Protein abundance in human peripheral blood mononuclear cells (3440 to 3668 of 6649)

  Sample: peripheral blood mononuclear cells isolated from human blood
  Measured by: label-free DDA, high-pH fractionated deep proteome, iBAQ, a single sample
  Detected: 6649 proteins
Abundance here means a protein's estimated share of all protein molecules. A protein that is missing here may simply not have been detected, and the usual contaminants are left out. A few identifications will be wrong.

| rank | symbol | accession | name | abundance (ppm) |
| --- | --- | --- | --- | --- |
| 3440 | KPNA6/KPNA5 | O60684 | Importin subunit alpha-7 | 11 |
| 3441 | PABPC4 | Q13310 | Polyadenylate-binding protein 4 | 11 |
| 3442 | RASSF5 | Q8WWW0 | Ras association domain-containing protein 5 | 11 |
| 3443 | XPC | Q01831 | DNA repair protein complementing XP-C cells | 11 |
| 3444 | RPL7L1 | Q6DKI1 | Ribosomal protein uL30-like | 11 |
| 3445 | ISYNA1 | Q9NPH2 | Inositol-3-phosphate synthase 1 | 11 |
| 3446 | TIMM8B | Q9Y5J9 | Mitochondrial import inner membrane translocase subunit Tim8 B | 11 |
| 3447 | ANKS1A | Q92625 | Ankyrin repeat and SAM domain-containing protein 1A | 11 |
| 3448 | NSUN5 | Q96P11 | 28S rRNA (cytosine-C(5))-methyltransferase | 11 |
| 3449 | PCBD2 | Q9H0N5 | Pterin-4-alpha-carbinolamine dehydratase 2 | 11 |
| 3450 | GOLGB1 | Q14789 | Golgin subfamily B member 1 | 11 |
| 3451 | AGAP2 | Q99490 | Arf-GAP with GTPase, ANK repeat and PH domain-containing protein 2 | 11 |
| 3452 | MRPS12 | O15235 | Small ribosomal subunit protein uS12m | 11 |
| 3453 | SLC25A4 | P12235 | ADP/ATP translocase 1 | 11 |
| 3454 | HTT | P42858 | Huntingtin | 11 |
| 3455 | AGA | P20933 | N(4)-(beta-N-acetylglucosaminyl)-L-asparaginase | 11 |
| 3456 | DGKZ | Q13574 | Diacylglycerol kinase zeta | 11 |
| 3457 | THOC5 | Q13769 | THO complex subunit 5 | 11 |
| 3458 | RAB33B | Q9H082 | Ras-related protein Rab-33B | 11 |
| 3459 | CYRIA | Q9H0Q0 | CYFIP-related Rac1 interactor A | 11 |
| 3460 | BRD3 | Q15059 | Bromodomain-containing protein 3 | 11 |
| 3461 | CD300LF | Q8TDQ1 | CMRF35-like molecule 1 | 11 |
| 3462 | CFP | P27918 | Properdin | 11 |
| 3463 | LCLAT1 | Q6UWP7 | Lysocardiolipin acyltransferase 1 | 11 |
| 3464 | SLC41A3 | Q96GZ6 | Solute carrier family 41 member 3 | 11 |
| 3465 | TRIM65 | Q6PJ69 | E3 ubiquitin-protein ligase TRIM65 | 11 |
| 3466 | MPHOSPH6 | Q99547 | M-phase phosphoprotein 6 | 11 |
| 3467 | BLOC1S1 | P78537 | Biogenesis of lysosome-related organelles complex 1 subunit 1 | 11 |
| 3468 | PCYOX1L | Q8NBM8 | Prenylcysteine oxidase 1-like | 11 |
| 3469 | PRCC | Q92733 | Proline-rich protein PRCC | 11 |
| 3470 | SLC4A1AP | Q9BWU0 | Kanadaptin | 11 |
| 3471 | EPHX1 | P07099 | Epoxide hydrolase 1 | 11 |
| 3472 | IGF2R | P11717 | Cation-independent mannose-6-phosphate receptor | 11 |
| 3473 | CTDSPL2 | Q05D32 | CTD small phosphatase-like protein 2 | 11 |
| 3474 | PPIP5K2 | O43314 | Inositol hexakisphosphate and diphosphoinositol-pentakisphosphate kinase 2 | 11 |
| 3475 | TRIM4 | Q9C037 | E3 ubiquitin-protein ligase TRIM4 | 11 |
| 3476 | ILVBL | A1L0T0 | 2-hydroxyacyl-CoA lyase 2 | 11 |
| 3477 | SUPV3L1 | Q8IYB8 | ATP-dependent RNA helicase SUPV3L1, mitochondrial | 11 |
| 3478 | TACO1 | Q9BSH4 | Translational activator of cytochrome c oxidase 1 | 11 |
| 3479 | VTI1A | Q96AJ9 | Vesicle transport through interaction with t-SNAREs homolog 1A | 11 |
| 3480 | TRIM38 | O00635 | E3 ubiquitin-protein ligase TRIM38 | 11 |
| 3481 | GGA1 | Q9UJY5 | ADP-ribosylation factor-binding protein GGA1 | 11 |
| 3482 | SAMD9 | Q5K651 | Sterile alpha motif domain-containing protein 9 | 11 |
| 3483 | WAPL | Q7Z5K2 | Wings apart-like protein homolog | 11 |
| 3484 | PNPT1 | Q8TCS8 | Polyribonucleotide nucleotidyltransferase 1, mitochondrial | 11 |
| 3485 | YEATS4 | O95619 | YEATS domain-containing protein 4 | 11 |
| 3486 | KIF13B | Q9NQT8 | Kinesin-like protein KIF13B | 11 |
| 3487 | GAS7 | O60861 | Growth arrest-specific protein 7 | 11 |
| 3488 | LAT | O43561 | Linker for activation of T-cells family member 1 | 10 |
| 3489 | HSDL1 | Q3SXM5 | Inactive hydroxysteroid dehydrogenase-like protein 1 | 10 |
| 3490 | VPS13A | Q96RL7 | Intermembrane lipid transfer protein VPS13A | 10 |
| 3491 | NHSL2 | Q5HYW2 | NHS-like protein 2 | 10 |
| 3492 | C1R | P00736 | Complement C1r subcomponent | 10 |
| 3493 | CA1 | P00915 | Carbonic anhydrase 1 | 10 |
| 3494 | GOLPH3L | Q9H4A5 | Golgi phosphoprotein 3-like | 10 |
| 3495 | HSPB6 | O14558 | Heat shock protein beta-6 | 10 |
| 3496 | ITPR2 | Q14571 | Inositol 1,4,5-trisphosphate-gated calcium channel ITPR2 | 10 |
| 3497 | CYLD | Q9NQC7 | Ubiquitin carboxyl-terminal hydrolase CYLD | 10 |
| 3498 | CLPTM1L | Q96KA5 | Lipid scramblase CLPTM1L | 10 |
| 3499 | XAB2 | Q9HCS7 | Pre-mRNA-splicing factor SYF1 | 10 |
| 3500 | ADO | Q96SZ5 | 2-aminoethanethiol dioxygenase | 10 |
| 3501 | XRCC1 | P18887 | DNA repair protein XRCC1 | 10 |
| 3502 | TMEM192 | Q8IY95 | Transmembrane protein 192 | 10 |
| 3503 | PUM2 | Q8TB72 | Pumilio homolog 2 | 10 |
| 3504 | PRPSAP1 | Q14558 | Phosphoribosyl pyrophosphate synthase-associated protein 1 | 10 |
| 3505 | PLEKHO1 | Q53GL0 | Pleckstrin homology domain-containing family O member 1 | 10 |
| 3506 | DYSF | O75923 | Dysferlin | 10 |
| 3507 | B4GALT1 | P15291 | Beta-1,4-galactosyltransferase 1 | 10 |
| 3508 | POLB | P06746 | DNA polymerase beta | 10 |
| 3509 | CLASP1 | Q7Z460 | CLIP-associating protein 1 | 10 |
| 3510 | MRPL11 | Q9Y3B7 | Large ribosomal subunit protein uL11m | 10 |
| 3511 | PRKD2 | Q9BZL6 | Serine/threonine-protein kinase D2 | 10 |
| 3512 | IMPACT | Q9P2X3 | Protein IMPACT | 10 |
| 3513 | BCCIP | Q9P287 | BRCA2 and CDKN1A-interacting protein | 10 |
| 3514 | CTPS2 | Q9NRF8 | CTP synthase 2 | 10 |
| 3515 | NDUFB9 | Q9Y6M9 | NADH dehydrogenase [ubiquinone] 1 beta subcomplex subunit 9 | 10 |
| 3516 | NRBF2 | Q96F24 | Nuclear receptor-binding factor 2 | 10 |
| 3517 | WDR26 | Q9H7D7 | WD repeat-containing protein 26 | 10 |
| 3518 | RAB43 | Q86YS6 | Ras-related protein Rab-43 | 10 |
| 3519 | HNMT | P50135 | Histamine N-methyltransferase | 10 |
| 3520 | LDLRAP1 | Q5SW96 | Low density lipoprotein receptor adapter protein 1 | 10 |
| 3521 | RIN3 | Q8TB24 | Ras and Rab interactor 3 | 10 |
| 3522 | DHCR7 | Q9UBM7 | 7-dehydrocholesterol reductase | 10 |
| 3523 | ISY1 | Q9ULR0 | Pre-mRNA-splicing factor ISY1 homolog | 10 |
| 3524 | NPEPL1 | Q8NDH3 | Probable aminopeptidase NPEPL1 | 10 |
| 3525 | NR3C1 | P04150 | Glucocorticoid receptor | 10 |
| 3526 | PLEKHA2 | Q9HB19 | Pleckstrin homology domain-containing family A member 2 | 10 |
| 3527 | EXOSC3 | Q9NQT5 | Exosome complex component RRP40 | 10 |
| 3528 | NUP37 | Q8NFH4 | Nucleoporin Nup37 | 10 |
| 3529 | CP | P00450 | Ceruloplasmin | 10 |
| 3530 | Mgu | P10746 | Uroporphyrinogen-III synthase | 10 |
| 3531 | BRMS1 | Q9HCU9 | Breast cancer metastasis-suppressor 1 | 10 |
| 3532 | CDC73 | Q6P1J9 | Parafibromin | 10 |
| 3533 | CCDC134 | Q9H6E4 | Coiled-coil domain-containing protein 134 | 10 |
| 3534 | ZFAND2B | Q8WV99 | AN1-type zinc finger protein 2B | 10 |
| 3535 | PHKG2 | P15735 | Phosphorylase b kinase gamma catalytic chain, liver/testis isoform | 10 |
| 3536 | CC2D1B | Q5T0F9 | Coiled-coil and C2 domain-containing protein 1B | 10 |
| 3537 | C1orf50 | Q9BV19 | Uncharacterized protein C1orf50 | 10 |
| 3538 | DDA1 | Q9BW61 | DET1- and DDB1-associated protein 1 | 10 |
| 3539 | ERG28 | Q9UKR5 | Ergosterol biosynthetic protein 28 homolog | 10 |
| 3540 | ELP3 | Q9H9T3 | Elongator complex protein 3 | 10 |
| 3541 | PITPNM2 | Q9BZ72 | Membrane-associated phosphatidylinositol transfer protein 2 | 10 |
| 3542 | ZBTB8OS | Q8IWT0 | Protein archease | 10 |
| 3543 | RFC2 | P35250 | Replication factor C subunit 2 | 10 |
| 3544 | KDSR | Q06136 | 3-ketodihydrosphingosine reductase | 10 |
| 3545 | TRAPPC6B | Q86SZ2 | Trafficking protein particle complex subunit 6B | 10 |
| 3546 | DGKG | P49619 | Diacylglycerol kinase gamma | 10 |
| 3547 | MMAB | Q96EY8 | Corrinoid adenosyltransferase MMAB | 10 |
| 3548 | RBM7 | Q9Y580 | RNA-binding protein 7 | 10 |
| 3549 | SFXN2 | Q96NB2 | Sideroflexin-2 | 10 |
| 3550 | GBP4 | Q96PP9 | Guanylate-binding protein 4 | 10 |
| 3551 | LAT2 | Q9GZY6 | Linker for activation of T-cells family member 2 | 10 |
| 3552 | L3HYPDH | Q96EM0 | Trans-3-hydroxy-L-proline dehydratase | 10 |
| 3553 | EIF4G3 | O43432 | Eukaryotic translation initiation factor 4 gamma 3 | 10 |
| 3554 | MOSPD2 | Q8NHP6 | Motile sperm domain-containing protein 2 | 10 |
| 3555 | TMEM163 | Q8TC26 | Transmembrane protein 163 | 10 |
| 3556 | SEH1L | Q96EE3 | Nucleoporin SEH1 | 10 |
| 3557 | POLR2D | O15514 | DNA-directed RNA polymerase II subunit RPB4 | 9.9 |
| 3558 | PRTFDC1 | Q9NRG1 | Phosphoribosyltransferase domain-containing protein 1 | 9.9 |
| 3559 | PPWD1 | Q96BP3 | Peptidylprolyl isomerase domain and WD repeat-containing protein 1 | 9.9 |
| 3560 | DNTTIP2 | Q5QJE6 | Deoxynucleotidyltransferase terminal-interacting protein 2 | 9.9 |
| 3561 | MRPS23 | Q9Y3D9 | Small ribosomal subunit protein mS23 | 9.9 |
| 3562 | GRSF1 | Q12849 | G-rich sequence factor 1 | 9.9 |
| 3563 | HCCS | P53701 | Holocytochrome c-type synthase | 9.9 |
| 3564 | SIGIRR | Q6IA17 | Single Ig IL-1-related receptor | 9.9 |
| 3565 | CRACD | Q6ZU35 | Capping protein-inhibiting regulator of actin dynamics | 9.9 |
| 3566 | NOP9 | Q86U38 | Nucleolar protein 9 | 9.9 |
| 3567 | PIP5K1C | O60331 | Phosphatidylinositol 4-phosphate 5-kinase type-1 gamma | 9.8 |
| 3568 | GMDS | O60547 | GDP-mannose 4,6 dehydratase | 9.8 |
| 3569 | MRPL23 | Q16540 | Large ribosomal subunit protein uL23m | 9.8 |
| 3570 | MRPS18A | Q9NVS2 | Large ribosomal subunit protein mL66 | 9.8 |
| 3571 | GGT1/GGT2P/GGT3P | P19440 | Glutathione hydrolase 1 proenzyme | 9.8 |
| 3572 | PIK3R4 | Q99570 | Phosphoinositide 3-kinase regulatory subunit 4 | 9.8 |
| 3573 | COG2 | Q14746 | Conserved oligomeric Golgi complex subunit 2 | 9.7 |
| 3574 | ATG9A | Q7Z3C6 | Autophagy-related protein 9A | 9.7 |
| 3575 | TMEM164 | Q5U3C3 | Transmembrane protein 164 | 9.7 |
| 3576 | PTPRE | P23469 | Receptor-type tyrosine-protein phosphatase epsilon | 9.7 |
| 3577 | DMAP1 | Q9NPF5 | DNA methyltransferase 1-associated protein 1 | 9.7 |
| 3578 | MPP7 | Q5T2T1 | MAGUK p55 subfamily member 7 | 9.7 |
| 3579 | CTNNBL1 | Q8WYA6 | Beta-catenin-like protein 1 | 9.7 |
| 3580 | PSME3IP1 | Q9GZU8 | PSME3-interacting protein | 9.7 |
| 3581 | DHX36 | Q9H2U1 | ATP-dependent DNA/RNA helicase DHX36 | 9.7 |
| 3582 | CR1 | P17927 | Complement receptor type 1 | 9.7 |
| 3583 | PCBD1 | P61457 | Pterin-4-alpha-carbinolamine dehydratase | 9.7 |
| 3584 | MAPK9 | P45984 | Mitogen-activated protein kinase 9 | 9.7 |
| 3585 | ITGB5 | P18084 | Integrin beta-5 | 9.6 |
| 3586 | IRF3 | Q14653 | Interferon regulatory factor 3 | 9.6 |
| 3587 | LRP1 | Q07954 | Prolow-density lipoprotein receptor-related protein 1 | 9.6 |
| 3588 | STAU1 | O95793 | Double-stranded RNA-binding protein Staufen homolog 1 | 9.6 |
| 3589 | THOC1 | Q96FV9 | THO complex subunit 1 | 9.6 |
| 3590 | ADGRE5 | P48960 | Adhesion G protein-coupled receptor E5 | 9.6 |
| 3591 | SMARCC1 | Q92922 | SWI/SNF complex subunit SMARCC1 | 9.6 |
| 3592 | INPP5K | Q9BT40 | Inositol polyphosphate 5-phosphatase K | 9.6 |
| 3593 | MOB3A | Q96BX8 | MOB kinase activator 3A | 9.6 |
| 3594 | C9 | P02748 | Complement component C9 | 9.6 |
| 3595 | GADD45GIP1 | Q8TAE8 | Large ribosomal subunit protein mL64 | 9.6 |
| 3596 | GPCPD1 | Q9NPB8 | Glycerophosphocholine phosphodiesterase GPCPD1 | 9.6 |
| 3597 | BCL10 | O95999 | B-cell lymphoma/leukemia 10 | 9.6 |
| 3598 | CYP27A1 | Q02318 | Sterol 26-hydroxylase, mitochondrial | 9.5 |
| 3599 | EXOC1 | Q9NV70 | Exocyst complex component 1 | 9.5 |
| 3600 | BSDC1 | Q9NW68 | BSD domain-containing protein 1 | 9.5 |
| 3601 | CCR2 | P41597 | C-C chemokine receptor type 2 | 9.5 |
| 3602 | ZW10 | O43264 | Centromere/kinetochore protein zw10 homolog | 9.5 |
| 3603 | C6orf47 | O95873 | Uncharacterized protein C6orf47 | 9.5 |
| 3604 | WDR55 | Q9H6Y2 | WD repeat-containing protein 55 | 9.5 |
| 3605 | CARD11 | Q9BXL7 | Caspase recruitment domain-containing protein 11 | 9.5 |
| 3606 | GDAP1 | Q8TB36 | Ganglioside-induced differentiation-associated protein 1 | 9.5 |
| 3607 | CEP170 | Q5SW79 | Centrosomal protein of 170 kDa | 9.5 |
| 3608 | GET4 | Q7L5D6 | Golgi to ER traffic protein 4 homolog | 9.5 |
| 3609 | ZFR | Q96KR1 | Zinc finger RNA-binding protein | 9.5 |
| 3610 | AKT1 | P31749 | RAC-alpha serine/threonine-protein kinase | 9.5 |
| 3611 | C1S | P09871 | Complement C1s subcomponent | 9.5 |
| 3612 | ARFGAP3 | Q9NP61 | ADP-ribosylation factor GTPase-activating protein 3 | 9.5 |
| 3613 | DNMBP | Q6XZF7 | Dynamin-binding protein | 9.5 |
| 3614 | SDE2 | Q6IQ49 | Splicing regulator SDE2 | 9.5 |
| 3615 | PTPN23 | Q9H3S7 | Tyrosine-protein phosphatase non-receptor type 23 | 9.4 |
| 3616 | CRTC2 | Q53ET0 | CREB-regulated transcription coactivator 2 | 9.4 |
| 3617 | WDR13 | Q9H1Z4 | WD repeat-containing protein 13 | 9.4 |
| 3618 | TMEM9B | Q9NQ34 | Transmembrane protein 9B | 9.4 |
| 3619 | CXCL6/CXCL5 | P80162 | C-X-C motif chemokine 6 | 9.4 |
| 3620 | CCN2 | P29279 | CCN family member 2 | 9.4 |
| 3621 | NUP107 | P57740 | Nuclear pore complex protein Nup107 | 9.4 |
| 3622 | PAWR | Q96IZ0 | PRKC apoptosis WT1 regulator protein | 9.4 |
| 3623 | SERPING1 | P05155 | Plasma protease C1 inhibitor | 9.4 |
| 3624 | AGPAT1 | Q99943 | 1-acyl-sn-glycerol-3-phosphate acyltransferase alpha | 9.4 |
| 3625 | GALNT2 | Q10471 | Polypeptide N-acetylgalactosaminyltransferase 2 | 9.4 |
| 3626 | PHYKPL | Q8IUZ5 | 5-phosphohydroxy-L-lysine phospho-lyase | 9.4 |
| 3627 | WASF1 | Q92558 | Actin-binding protein WASF1 | 9.4 |
| 3628 | LBP | P18428 | Lipopolysaccharide-binding protein | 9.4 |
| 3629 | UTP15 | Q8TED0 | U3 small nucleolar RNA-associated protein 15 homolog | 9.4 |
| 3630 | ZC3H11A | O75152 | Zinc finger CCCH domain-containing protein 11A | 9.4 |
| 3631 | NSMCE3 | Q96MG7 | Non-structural maintenance of chromosomes element 3 homolog | 9.4 |
| 3632 | GIPC1 | O14908 | PDZ domain-containing protein GIPC1 | 9.3 |
| 3633 | SLA2 | Q9H6Q3 | Src-like-adapter 2 | 9.3 |
| 3634 | CD109 | Q6YHK3 | CD109 antigen | 9.3 |
| 3635 | RAB3C | Q96E17 | Ras-related protein Rab-3C | 9.3 |
| 3636 | ZC3HAV1L | Q96H79 | Zinc finger CCCH-type antiviral protein 1-like | 9.3 |
| 3637 | TRAPPC12 | Q8WVT3 | Trafficking protein particle complex subunit 12 | 9.3 |
| 3638 | GPKOW | Q92917 | G-patch domain and KOW motifs-containing protein | 9.3 |
| 3639 | PRKCA | P17252 | Protein kinase C alpha type | 9.3 |
| 3640 | SNX8 | Q9Y5X2 | Sorting nexin-8 | 9.3 |
| 3641 | COPS7A | Q9UBW8 | COP9 signalosome complex subunit 7a | 9.3 |
| 3642 | SYNGR1 | O43759 | Synaptogyrin-1 | 9.3 |
| 3643 | RNF31 | Q96EP0 | E3 ubiquitin-protein ligase RNF31 | 9.3 |
| 3644 | TP53I3 | Q53FA7 | Quinone oxidoreductase PIG3 | 9.3 |
| 3645 | BCAT1 | P54687 | Branched-chain-amino-acid aminotransferase, cytosolic | 9.2 |
| 3646 | GOPC | Q9HD26 | Golgi-associated PDZ and coiled-coil motif-containing protein | 9.2 |
| 3647 | CYP20A1 | Q6UW02 | Cytochrome P450 20A1 | 9.2 |
| 3648 | MXRA7 | P84157 | Matrix-remodeling-associated protein 7 | 9.2 |
| 3649 | FYCO1 | Q9BQS8 | FYVE and coiled-coil domain-containing protein 1 | 9.2 |
| 3650 | RIGI | O95786 | Antiviral innate immune response receptor RIG-I | 9.2 |
| 3651 | CAMK1D | Q8IU85 | Calcium/calmodulin-dependent protein kinase type 1D | 9.2 |
| 3652 | CEP41 | Q9BYV8 | Centrosomal protein of 41 kDa | 9.2 |
| 3653 | PHKA2 | P46019 | Phosphorylase b kinase regulatory subunit alpha, liver isoform | 9.2 |
| 3654 | PDPK1/PDPK2P | O15530 | 3-phosphoinositide-dependent protein kinase 1 | 9.2 |
| 3655 | RNMT | O43148 | mRNA cap guanine-N(7) methyltransferase | 9.2 |
| 3656 | THOC6 | Q86W42 | THO complex subunit 6 | 9.2 |
| 3657 | SCARB2 | Q14108 | Lysosome membrane protein 2 | 9.2 |
| 3658 | RRAGA/RRAGB | Q7L523 | Ras-related GTP-binding protein A | 9.2 |
| 3659 | FAM241A | Q8N8J7 | Uncharacterized protein FAM241A | 9.1 |
| 3660 | UBR1 | Q8IWV7 | E3 ubiquitin-protein ligase UBR1 | 9.1 |
| 3661 | CARS2 | Q9HA77 | Probable cysteine--tRNA ligase, mitochondrial | 9.1 |
| 3662 | SCO2 | O43819 | Protein SCO2 homolog, mitochondrial | 9.1 |
| 3663 | NFATC2IP | Q8NCF5 | NFATC2-interacting protein | 9.1 |
| 3664 | ERC1 | Q8IUD2 | ELKS/Rab6-interacting/CAST family member 1 | 9.1 |
| 3665 | EXOC8 | Q8IYI6 | Exocyst complex component 8 | 9.1 |
| 3666 | LMF1 | Q96S06 | Lipase maturation factor 1 | 9.1 |
| 3667 | MRPS9 | P82933 | Small ribosomal subunit protein uS9m | 9.1 |
| 3668 | MYCT1 | Q8N699 | Myc target protein 1 | 9.1 |